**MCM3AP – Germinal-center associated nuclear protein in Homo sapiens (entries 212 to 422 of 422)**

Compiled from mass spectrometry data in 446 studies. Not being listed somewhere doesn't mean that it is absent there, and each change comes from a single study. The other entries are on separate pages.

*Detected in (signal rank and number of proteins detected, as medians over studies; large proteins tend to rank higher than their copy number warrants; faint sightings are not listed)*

* EOL-1 cells	no. 3600 of 5900 (1 study)
* SD-1 cells	no. 3600 of 5700 (1 study)
* Merkel cell carcinoma xenograft tumor (Homo sapiens with Mus musculus)	no. 4900 of 11000 (1 study)
* bone marrow plasma cells	no. 3700 of 5900 (1 study)
* Caco-2 cells (Homo sapiens with Severe acute respiratory syndrome coronavirus 2)	no. 3800 of 6300 (2 studies, 3500 to 4100)
* MM6 cells	no. 3700 of 5900 (1 study)
* OV231 cells	no. 4000 of 7200 (1 study)
* neural stem cells	no. 4400 of 8400 (2 studies, 3900 to 4800)
* U-87 MG cells	no. 4200 of 7900 (2 studies, 3700 to 4800)
* Huh7 cells	no. 4100 of 7400 (7 studies, 3000 to 6100)
* NCI-H292 cells	no. 3700 of 6000 (1 study)
* iPSC-derived cardiomyocytes	no. 3800 of 6200 (3 studies, 3700 to 3900)
* aortic endothelial cells	no. 4400 of 8600 (1 study)
* GAMG cells	no. 4100 of 7400 (1 study)
* iPSC-derived myoblasts	no. 3600 of 5700 (1 study)
* NCI-H2030 cells	no. 4300 of 7900 (1 study)
* A2780 cells	no. 4200 of 7600 (2 studies, 4000 to 4300)
* BLM cells	no. 4200 of 7700 (1 study)
* Mono-Mac-6 cells	no. 3700 of 6000 (1 study)
* T-REx-293 cells	no. 4000 of 7100 (2 studies, 3500 to 4600)
* ME-1 cells	no. 3700 of 5800 (1 study)
* SKM-1 cells	no. 3700 of 6000 (1 study)
* KG-1 cells	no. 3800 of 6000 (1 study)
* VL-17A cells	no. 3800 of 6100 (1 study)
* kidney endothelial cells	no. 4500 of 8500 (1 study)
* SW480 cells	no. 4300 of 7900 (5 studies, 3300 to 5700)
* astrocytes (Homo sapiens with Human immunodeficiency virus 1 with Severe acute respiratory syndrome coronavirus 2)	no. 3600 of 5600 (1 study)
* osteoblasts	no. 4100 of 7100 (1 study)
* LPS141 cells	no. 4000 of 6600 (1 study)
* lung endothelial cells	no. 4500 of 8500 (1 study)
* MRC-5 cells	no. 3800 of 5900 (1 study)
* 22Rv1 cells	no. 3800 of 5900 (4 studies, 3100 to 5100)
* Jurkat cells	no. 4300 of 7700 (5 studies, 1800 to 5000)
* VCaP cells	no. 4100 of 7100 (1 study)
* A549 cells (Homo sapiens with Simian adenovirus Y25 with Severe acute respiratory syndrome coronavirus 2)	no. 3900 of 6400 (1 study)
* Kasumi-1 cells	no. 3800 of 5900 (1 study)
* SEM cells	no. 4400 of 8100 (1 study)
* PLB-985 cells	no. 3800 of 5900 (1 study)
* DLD-1 cells	no. 4800 of 9300 (2 studies, 4700 to 4900)
* OV81.2 cells	no. 4200 of 7200 (1 study)
* synovial membrane	no. 4100 of 7000 (1 study)
* neural progenitor cells	no. 4300 of 7500 (2 studies)
* astrocytes	no. 3700 of 5600 (1 study)
* naive T cells	no. 3700 of 5400 (1 study)
* dermal fibroblasts	no. 4300 of 7500 (2 studies, 3800 to 4800)
* WM239A cells	no. 4200 of 7200 (1 study)
* peripheral blood leukemia cells	no. 3700 of 5600 (2 studies, 3700 to 3800)
* astrocytes (Homo sapiens with Severe acute respiratory syndrome coronavirus 2)	no. 3700 of 5600 (1 study)
* liver endothelial cells	no. 4600 of 8400 (1 study)
* PL-21 cells	no. 3800 of 5700 (1 study)
* H460 cells	no. 4100 of 6500 (1 study)
* pluripotent stem cells	no. 3800 of 5600 (1 study)
* KG-1a cells	no. 3900 of 6000 (1 study)
* peripheral blood AML blasts	no. 3700 of 5500 (1 study)
* MV4-11 cells	no. 4100 of 6700 (3 studies, 3500 to 4300)
* iPSC-derived neurons	no. 4500 of 8100 (3 studies, 2900 to 5400)
* iPSC-derived microglia	no. 4100 of 6700 (2 studies, 3700 to 4600)
* lung	no. 5000 of 9800 (2 studies, 4400 to 5600)
* induced hepatocytes	no. 3900 of 5900 (1 study)
* melanoma cells	no. 4400 of 7400 (1 study)
* HFF-1 cells	no. 4400 of 7200 (2 studies, 3500 to 5200)
* MFM223 and MDA-MB-231 cells	no. 4300 of 6900 (1 study)
* LS1034 cells	no. 4600 of 7900 (1 study)
* blood outgrowth endothelial cells	no. 4800 of 8300 (1 study)
* pericytes	no. 4200 of 6500 (1 study)
* cardiac endothelial cells	no. 4800 of 8400 (1 study)
* Flp-In 293 cells	no. 4600 of 7700 (1 study)
* endothelial colony forming cells	no. 4800 of 8300 (1 study)
* medulloblastoma	no. 4700 of 7700 (2 studies, 4200 to 5200)
* pericytes (Homo sapiens with Severe acute respiratory syndrome coronavirus 2)	no. 4300 of 6500 (1 study)
* U-937 cells	no. 4300 of 6400 (3 studies, 3700 to 4800)
* Ewing sarcoma cells	no. 4600 of 7300 (1 study)
* OECM-1 cells	no. 4400 of 6700 (1 study)
* iPSC-derived astrocytes (Homo sapiens with JC polyomavirus)	no. 4800 of 7600 (1 study)
* U1 cells (Homo sapiens with Human immunodeficiency virus 1)	no. 4400 of 6400 (1 study)
* pericytes (Homo sapiens with Human immunodeficiency virus 1 with Severe acute respiratory syndrome coronavirus 2)	no. 4400 of 6500 (1 study)
* prostate cancer organoids	no. 4700 of 7100 (1 study)
* GSC456 glioblastoma stem cells	no. 4600 of 7000 (1 study)
* HEK293 Flp-In cells	no. 5100 of 8400 (1 study)
* mobilized peripheral blood CD34+ cells	no. 5100 of 8300 (1 study)
* BJ-5ta cells	no. 4500 of 6400 (1 study)
* SW1990 cells	no. 4700 of 7000 (1 study)
* BT-549 cells	no. 4800 of 7200 (2 studies, 4500 to 5100)
* QBI-293 cells	no. 4800 of 7000 (1 study)
* PANC-1 cells	no. 5300 of 8400 (3 studies, 3800 to 5800)
* EBC-1 cells	no. 4900 of 7100 (1 study)
* medulloblastoma tumor	no. 5300 of 8300 (1 study)
* cerebral organoids	no. 5100 of 7700 (2 studies, 5000 to 5200)
* leukemic stem/progenitor cells	no. 5200 of 7800 (1 study)
* prostate cancer cells	no. 5800 of 9600 (1 study)
* EA.hy926 cells	no. 5200 of 7900 (2 studies, 4600 to 5800)
* ovarian tumor	no. 5700 of 8900 (1 study)

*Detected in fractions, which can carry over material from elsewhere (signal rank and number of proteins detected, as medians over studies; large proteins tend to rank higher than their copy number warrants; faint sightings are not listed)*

* RPE1 cells, chromatin	no. 330 of 4600 (1 study)
* fibroblasts, nucleus (Homo sapiens with Murine respirovirus)	no. 640 of 6600 (1 study)
* fibroblasts, nucleus	no. 690 of 6600 (1 study)
* HEK293 cells, chromatin	no. 830 of 4500 (1 study)
* H1299 cells, nuclear inclusions	no. 730 of 3300 (1 study)
* U2OS cells, chromatin	no. 800 of 3100 (1 study)
* foreskin fibroblasts, nucleus	no. 1200 of 4500 (1 study)
* Huh7 cells, nucleus	no. 1200 of 4200 (1 study)
* HCT116 cells, nucleus	no. 1300 of 4700 (1 study)
* HEK293F cells, nucleus	no. 1500 of 5100 (1 study)

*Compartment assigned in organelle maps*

* nucleus	NCI-H1975 cells, Flp-In 293 cells, U2OS cells, HEK293 cells, SGBS adipocytes, SGBS preadipocytes
* chromatin	U2OS cells, A549 cells

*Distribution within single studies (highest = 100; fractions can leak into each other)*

* UT-7 cells 100, RS4;11 cells 86, HL-60 cells 74, OCI-AML2 cells 71, down to MM1 cells 42
* K562 cells 100, SK-MEL-2 cells 73, NCI-H1975 cells 70, A431 cells 65, down to NCI-H2030 cells 47
* MIA PaCa-2 cells 100, Panc 10.05 cells 43, AsPC-1 cells 36, PANC-1 cells 30, down to SW1990 cells 17

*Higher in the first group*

* dBET6-resistant vs parental — human A1847 ovarian cancer cells — quantified only in dBET6-resistant (n=4)
* thalidomide-degrader-resistant vs parental — human A1847 ovarian cancer cells — quantified only in Thal-resistant (n=4)
* narciclasine (24 h) vs DMSO — human HMC3 microglial cells — 1.5-fold (n=3)
* 25 µM mitragynine (24 h) vs DMSO vehicle — human HT-29 colorectal adenocarcinoma cells — 1.8-fold (n=5)
* 50 µM mitragynine (24 h) vs DMSO vehicle — human HT-29 colorectal adenocarcinoma cells — 2.7-fold (n=5)
* iPSC 201B7 vs parental dermal fibroblasts — human induced pluripotent stem cells 201B7 vs human dermal fibroblasts HDF1388 in culture — 1.7-fold (n=3)
* pro-fibrotic conditions (no bFGF, higher seeding density) vs control (bFGF) — decellularized extracellular matrix deposited by iPSC-derived cardiac fibroblasts — 2.8-fold (n=3)
* day 5 vs day 0 of doxycycline-induced NGN3 differentiation — human NGN3-inducible iPSC-derived neurons (NGN3m line) differentiated in culture — 1.9-fold (n=3)
* day 5 vs day 3 of doxycycline-induced NGN3 differentiation — human NGN3-inducible iPSC-derived neurons (NGN3m line) differentiated in culture — 2.3-fold (n=3)
* day 7 of differentiation vs day 0 iPSCs — human Ff-I01 iPSCs differentiated into hepatocyte-like cells in 2D culture — 1.4-fold (n=3)
* retinoic acid in 10% FBS for 6 days vs undifferentiated — human SH-SY5Y neuroblastoma cells — 1.8-fold (n=3)
* retinoic acid then retinoic acid plus TPA in 10% FBS for 6 days vs undifferentiated — human SH-SY5Y neuroblastoma cells — 1.8-fold (n=3)

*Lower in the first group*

* osteogenic induction for 14 days vs growth medium (day 0), control shRNA cells — human ASC/TERT1 adipose-derived mesenchymal stem cells carrying a control shRNA vector — 1.6-fold (n=3)
* cortical organoids (IDMA medium) vs undifferentiated iPSCs — 10-week cortical organoids differentiated from human induced pluripotent stem cells vs human induced pluripotent stem cells (UCLiOO017-A-1 line) — 5.8-fold (n=3)
* menadione vs untreated — human DU145 prostate cancer cells — 2.3-fold (n=4)
* MVA infection (8 h) vs mock-infected — human HFFF-TERT telomerase-immortalised foreskin fibroblasts — 2.6-fold (n=2)
* MVA infection (12 h) vs mock-infected — human HFFF-TERT telomerase-immortalised foreskin fibroblasts — 2.7-fold (n=2)
* MVA infection (18 h) vs mock-infected — human HFFF-TERT telomerase-immortalised foreskin fibroblasts — 2.5-fold (n=2)
* induced hepatocytes vs iPSCs, both control — induced hepatocytes differentiated from human iPSCs in culture vs human induced pluripotent stem cells — 1.6-fold (n=5)
* Ngn2-induced neurons (18 days) vs hiPSCs — human hiPSC-derived Ngn2-induced neurons vs human hiPSCs — 4.3-fold (n=2)
* day 1 vs day 0 of neuronal differentiation — H9 human embryonic stem cells differentiating into induced neurons by NGN2 induction — 1.8-fold (n=2)
* day 2 vs day 0 of neuronal differentiation — H9 human embryonic stem cells differentiating into induced neurons by NGN2 induction — 1.8-fold (n=2)
* day 4 vs day 0 of neuronal differentiation — H9 human embryonic stem cells differentiating into induced neurons by NGN2 induction — 2-fold (n=2)
* day 6 vs day 0 of neuronal differentiation — H9 human embryonic stem cells differentiating into induced neurons by NGN2 induction — 2-fold (n=2); this study has 3 more such comparisons
* day 14 of neuronal induction vs undifferentiated iPSCs — human iPSC-derived cells carrying doxycycline-inducible NGN2, cultured feeder-free — 1.6-fold (n=3)
* day 60 vs day 5 of maturation, wild type — human iPSC-derived cardiomyocytes — 4.6-fold (n=3)
* iPSC-derived endothelial cells (day 21) vs undifferentiated iPSCs — human iPSC-derived endothelial cells vs human induced pluripotent stem cells — 2.3-fold (n=3)
* day 21 of neuronal differentiation vs undifferentiated iPSCs — human KOLF2.1J iPSCs differentiated into neurons in culture — 1.7-fold (n=5)
* day 28 of neuronal differentiation vs undifferentiated iPSCs — human KOLF2.1J iPSCs differentiated into neurons in culture — 2.1-fold (n=5)
* heat shock (1 h recovery) vs mock shock — NP-40-soluble proteins of human K562 cells — 1.4-fold (n=3)
* co-culture with neural progenitor cells vs spheroids alone — human MCF-7 breast cancer cells FACS-sorted from 3D spheroids — 1.7-fold (n=4)
* wheldone (1 µM, 24 h) vs DMSO — human OV231 ovarian cancer cells — 2-fold (n=3)
* wheldone (1 µM, 24 h) vs DMSO — human OV81.2 ovarian cancer cells — 1.6-fold (n=3)
* day 18 vs day 0 of neuronal induction, 2D culture — human ReNcell neural stem cells differentiated into neurons — 1.8-fold (n=2)
* palbociclib alone (enlarged) vs palbociclib plus Torin1 for 6 days — human RPE1 cells arrested in G1 with palbociclib — 1.9-fold (n=3)
* aging vs control — human WI-38 fibroblast cells — 1.7-fold

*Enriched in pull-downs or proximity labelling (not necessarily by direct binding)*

* ARNTL pull-down vs IgG, enzalutamide-resistant 42D cells — RIME pull-downs from human 42D enzalutamide-resistant prostate cancer cells — quantified only in ARNTL 42D (n=4)
* 3xFLAG-AMBRA1 pull-down vs 3xFLAG alone, both with pevonedistat — anti-FLAG pull-downs from human BT-12 atypical teratoid rhabdoid tumor cells — 2.3-fold (n=5)
* 3xFLAG-AMBRA1 pull-down vs 3xFLAG alone, both with pevonedistat — anti-FLAG pull-downs from human BT-16 atypical teratoid rhabdoid tumor cells — 2.3-fold (n=5)
* guanidine-extracted ECM-enriched fraction vs tissue lysis buffer soluble fraction — engineered vascular tissues (fibrin-based 3D hydrogels) from primary human aortic smooth muscle cells, deglycosylated — 6.9-fold (n=7)
* BirA*-CAPAM pull-down vs BirA* alone — streptavidin BioID pull-downs from human HEK293 T-REx Flp-In cells — quantified only in CAPAM bait (n=3)
* wild-type GCase pull-down vs empty vector control — anti-FLAG pull-downs from human Flp-In T-REx HEK293 cells inducibly expressing V5-FLAG-tagged GCase or empty vector — 4.3-fold (n=2)
* E326K GCase pull-down vs empty vector control — anti-FLAG pull-downs from human Flp-In T-REx HEK293 cells inducibly expressing V5-FLAG-tagged GCase or empty vector — 4.1-fold (n=2)
* L444P GCase pull-down vs empty vector control — anti-FLAG pull-downs from human Flp-In T-REx HEK293 cells inducibly expressing V5-FLAG-tagged GCase or empty vector — 4.5-fold (n=2)
* RAB5C-SAMM50 split-TurboID vs SAMM50 C-terminal half alone, steady state — streptavidin pull-downs of biotinylated proteins from human HEK293 cells expressing split-TurboID constructs — quantified only in RAB5C-SAMM50 split (n=3)
* anti-CCT3 IP vs mock IgG IP, nuclear fraction — pull-downs from the nuclear fraction of DSP-crosslinked human HEK293-F cells — quantified only in nucleus CCT3 (n=4)
* GlcNAz labeling vs no GlcNAz — GlcNAz click-chemistry pull-downs from human HEK293T cells — 11-fold (n=3)
* ZBTB11-GFP pull-down vs GFP alone — anti-GFP chromatin pull-downs from human HEK293T cells with doxycycline-induced GFP-tagged protein — quantified only in ZBTB11-GFP (n=2)
* TRMT112-BirA* pull-down vs BirA* alone — BioID streptavidin pull-downs from human HEK293T cells — 3.6-fold (n=5)
* full-length HA-NS1 (PR8, S103/I106, G184) pull-down vs untransfected control — anti-HA pull-downs from human HEK293T cells — quantified only in NS1 R/SI/G (n=4)
* full-length HA-NS1 (F103/M106, G184) pull-down vs untransfected control — anti-HA pull-downs from human HEK293T cells — quantified only in NS1 R/FM/G (n=4)
* APEX2-lamin A fusion vs free APEX2 — streptavidin pull-downs of biotinylated proteins from live human HEK293T cells expressing APEX2 constructs — 4.7-fold (n=4)
* PRICKLE2 miniTurboID vs miniTurboID alone — streptavidin pull-downs of biotinylated proteins from human HEK293 T-REx cells expressing miniTurboID-V5 — 3.1-fold (n=5)
* EV RNA-tagged pull-down vs control, 3 h co-incubation — RNA-binding protein pull-downs from human Jurkat T cells co-incubated with EVs from RBE cells — quantified only in EV RNA 3 h (n=3)
* EV RNA-tagged pull-down vs control, 5 h co-incubation — RNA-binding protein pull-downs from human Jurkat T cells co-incubated with EVs from RBE cells — quantified only in EV RNA 5 h (n=3)
* ARNTL pull-down vs IgG, cells in FBS — RIME pull-downs from human LNCaP prostate cancer cells — quantified only in ARNTL FBS (n=4)
* ARNTL pull-down vs IgG, cells treated with enzalutamide for 48 h — RIME pull-downs from human LNCaP prostate cancer cells — quantified only in ARNTL enzalutamide (n=4)
* IRF9-TurboID vs TurboID-GFP, both with IFN-α2 for 20 min — streptavidin pull-downs of biotinylated proteins from human MRC-5/hTERT lung fibroblasts expressing TurboID fusions — quantified only in IRF9 20 min (n=3)
* Ac4GalNAz-labelled pull-down vs vehicle (DMSO) pull-down — streptavidin pull-downs of newly synthesized extracellular matrix proteins from human NCI-H358 lung carcinoma cell tumoroids — quantified only in tumoroid Ac4GalNAz (n=4)
* TurboID-TRIM52 pull-down vs TurboID-EGFP pull-down, both untreated — streptavidin pull-downs of biotinylated proteins from human RKO cells expressing TurboID-TRIM52 vs streptavidin pull-downs of biotinylated proteins from human RKO cells expressing TurboID-EGFP — 2.4-fold (n=3)
* NS5 BioID vs negative control — BioID proximity-labelled proteins from human T-REx HEK293 cells — 4.8-fold (n=4)
* MX2-TurboID fusion vs TurboID released from MX2 (T2A control), no interferon — streptavidin pull-downs of biotinylated proteins from human U87-MG cells expressing doxycycline-induced MX2 constructs with TurboID — 8.2-fold (n=4)
* MX2-TurboID fusion vs TurboID released from MX2 (T2A control), both infected with HSV-1 — streptavidin pull-downs of biotinylated proteins from human U87-MG cells expressing doxycycline-induced MX2 constructs with TurboID — 6.4-fold (n=4)

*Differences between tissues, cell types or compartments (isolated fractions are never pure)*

* nucleus vs cytosol, resting cells — Homo sapiens CD4+ T cells — 4.2-fold higher (n=3)
* nucleus vs cytoplasm in mock-infected cells — Homo sapiens cultured cells — quantified only in mock nucleus (n=4)
* nuclear fraction vs cytoplasmic fraction — Homo sapiens HEK293F cells — quantified only in nucleus input (n=4)
* HT-29 cells vs iPSCs — Homo sapiens — 1.5-fold lower (n=3)
* HUVECs vs iPSCs — Homo sapiens — 3.2-fold lower (n=3)
* neurites vs somata, wild-type ZNF804A — Homo sapiens iPSC-derived cortical neurons — 3.3-fold lower (n=5)
* RKO cells vs iPSCs — Homo sapiens — 1.4-fold lower (n=3)

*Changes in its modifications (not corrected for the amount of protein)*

* K644 acetylation (O60318): HDAC3 knockout with catalytically inactive HDAC3 vs wild type — human HAP1 cells — 1.5-fold higher (n=3)
* S114 phosphorylation (O60318): 10% serum (10 min) vs untreated — human BT-474 cells — 2.2-fold higher (n=4)
* S114 phosphorylation (O60318): 10% serum (10 min) vs untreated — human cardiac myocytes (HCM) in culture — 7.4-fold higher (n=4)
* S114 phosphorylation (O60318): 10% serum (10 min) vs untreated — human DLD-1 cells — 3.2-fold higher (n=4)
* S114 phosphorylation (O60318): 10% serum (10 min) vs untreated — human MIA PaCa-2 cells — 2.7-fold higher (n=4)
* S114 phosphorylation (O60318): 10% serum (10 min) vs untreated — human ML-1 cells — 3.3-fold higher (n=4)
* S1926 phosphorylation (O60318): copanlisib plus subasumstat (24 h) vs vehicle control (24 h) — human pancreatic ductal adenocarcinoma cells — 1.6-fold higher (n=3)
* S1926 phosphorylation (O60318): DYRK1A(WT)-SFB overexpression vs parental — human RPE-1 retinal pigment epithelial cells — 2-fold higher (n=4)
* S1926 phosphorylation (O60318): kinase-dead DYRK1A(K188R)-SFB vs wild-type DYRK1A-SFB overexpression — human RPE-1 retinal pigment epithelial cells — 1.8-fold lower (n=4)
* S300 phosphorylation (O60318): 30 min anti-IgM stimulation vs unstimulated, both with DMSO solvent — human BL-2 Burkitt lymphoma cells — 1.3-fold lower (n=2)
* S422 phosphorylation (O60318): cisplatin for 24 h vs untreated, V5 control cells — human OVCAR5 ovarian cancer cells — 2.5-fold higher (n=4)
* S422 phosphorylation (O60318): cisplatin for 24 h vs untreated, V5-CT45 cells — human OVCAR5 ovarian cancer cells — 2.6-fold higher (n=4)
* S425 phosphorylation (O60318): cisplatin for 24 h vs untreated, V5 control cells — human OVCAR5 ovarian cancer cells — 2.5-fold higher (n=4)
* S425 phosphorylation (O60318): cisplatin for 24 h vs untreated, V5-CT45 cells — human OVCAR5 ovarian cancer cells — 2.7-fold higher (n=4)
* S425 phosphorylation (O60318): okadaic acid vs untreated — human retinal pigment epithelial cells — 3.2-fold higher (n=3)
* S430 phosphorylation (O60318): 10% serum (10 min) vs untreated — human cardiac myocytes (HCM) in culture — 9.7-fold lower (n=4)
* S430 phosphorylation (O60318): kinase-dead DYRK1A(K188R)-SFB vs wild-type DYRK1A-SFB overexpression — human RPE-1 retinal pigment epithelial cells — 1.6-fold lower (n=4)
* S527 phosphorylation (O60318): hypoxia and glucose deprivation vs normoxia and glucose-replete — human 5637 bladder cancer cells — 2.3-fold higher (n=3)
* S527 phosphorylation (O60318): SARS-CoV-2 infection (24 h) vs mock — human A549-ACE2 cells — 1.9-fold higher (n=3)
* S527 phosphorylation (O60318): MitoQ vs untreated — human BE(2)-C MYCN-amplified neuroblastoma cells — 3.9-fold higher (n=3)
* S527 phosphorylation (O60318): 30 min anti-IgM stimulation vs unstimulated, both with DMSO solvent — human BL-2 Burkitt lymphoma cells — 1.3-fold higher (n=2)
* S527 phosphorylation (O60318): Salmonella infection (30 min) vs uninfected — human HCT116 cells — 1.7-fold higher (n=3)
* S527 phosphorylation (O60318): Salmonella infection (2 h) vs uninfected — human HCT116 cells — 1.7-fold higher (n=3)
* S527 phosphorylation (O60318): cisplatin for 24 h vs untreated, V5 control cells — human OVCAR5 ovarian cancer cells — 2-fold higher (n=4)
* S538 phosphorylation (O60318): copanlisib (24 h) vs vehicle control (24 h) — human pancreatic ductal adenocarcinoma cells — 1.8-fold lower (n=3)
* S538 phosphorylation (O60318): USP7 inhibitor (2 h) vs untreated — human retinal pigment epithelial cells — 1.8-fold higher (n=3)
* S538 phosphorylation (O60318): USP7 inhibitor (4 h) vs untreated — human retinal pigment epithelial cells — 2.2-fold higher (n=2)
* S538 phosphorylation (O60318): okadaic acid vs untreated — human retinal pigment epithelial cells — 1.9-fold higher (n=3)
* S538 phosphorylation (O60318): DYRK1A(WT)-SFB overexpression vs parental — human RPE-1 retinal pigment epithelial cells — 1.7-fold lower (n=4)
* S538 phosphorylation (O60318): kinase-dead DYRK1A(K188R)-SFB vs wild-type DYRK1A-SFB overexpression — human RPE-1 retinal pigment epithelial cells — 1.7-fold higher (n=4)
* S538 phosphorylation (O60318): 8 days vs 0 min of differentiation — human pluripotent stem cells differentiating into cerebral organoids — 1.6-fold lower (n=4)
* S538 phosphorylation (O60318): 10 µM ALGERNON (72 h) vs untreated — human U251 glioblastoma cells — 4.8-fold higher (n=4)
* S538 phosphorylation (O60318): ionizing irradiation vs untreated, RNA-Bee lysis — human U2OS osteosarcoma cells — 1.8-fold lower (n=3)
* S557 phosphorylation (O60318): calcium ionophore-derived EVs (30 min) vs PBS — human HMEC-1 microvascular endothelial cells — 1.5-fold lower (n=3)